**Sus scrofa CAMSAP3 (Calmodulin regulated spectrin associated protein family member 3)**

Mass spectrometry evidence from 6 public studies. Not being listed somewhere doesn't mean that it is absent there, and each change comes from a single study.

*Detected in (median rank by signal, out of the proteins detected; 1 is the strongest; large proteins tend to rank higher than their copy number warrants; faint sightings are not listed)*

pituitary gland	rank 630 of 6400 (1 study)
caudate nucleus	rank 1400 of 5100 (1 study)
cerebral cortex	rank 1700 of 4600 (1 study)
pancreatic ductal organoids	rank 2600 of 8300 (1 study)
pancreas	rank 3000 of 6500 (2 studies, 2400 to 3700)

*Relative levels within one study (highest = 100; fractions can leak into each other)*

jejunum 100, proximal colon 94, distal colon 57

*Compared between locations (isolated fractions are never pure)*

gastrointestinal mucus of adult pig; distal colon vs proximal colon: 1.6-fold lower (n=3)